== Equus caballus PGK1 – Phosphoglycerate kinase 1 ==

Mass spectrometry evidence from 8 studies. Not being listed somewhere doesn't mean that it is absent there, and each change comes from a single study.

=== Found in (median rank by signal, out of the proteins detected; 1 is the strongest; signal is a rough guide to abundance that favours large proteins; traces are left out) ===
- right ventricle [rank 25 of 4600 (1 study)]
- left atrium [rank 21 of 3100 (3 studies, 18 to 23)]
- right atrium [rank 24 of 3900 (2 studies, 23 to 25)]
- left ventricle [rank 28 of 3600 (2 studies, 25 to 31)]
- articular cartilage [rank 30 of 3000 (1 study)]
- myofibroblasts [rank 33 of 3200 (1 study)]
- superficial digital flexor tendon [rank 91 of 4600 (1 study)]
- common digital extensor tendon [rank 95 of 3800 (1 study)]
- deep digital flexor tendon [rank 120 of 3900 (1 study)]
- dental pulp [rank 80 of 880 (1 study)]
- endometrium [rank 180 of 2000 (1 study)]

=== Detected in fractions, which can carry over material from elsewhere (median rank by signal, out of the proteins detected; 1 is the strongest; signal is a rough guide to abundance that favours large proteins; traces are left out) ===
- co-culture, culture medium [rank 150 of 600 (1 study)]